FA 17:0;(2OH)

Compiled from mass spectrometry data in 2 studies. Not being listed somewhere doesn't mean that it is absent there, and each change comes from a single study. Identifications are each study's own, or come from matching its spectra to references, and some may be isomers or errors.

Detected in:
intestinal lumen (Homo sapiens) | 1 study
stool (Homo sapiens) | 1 study
brain (Mesocricetus auratus) | 1 study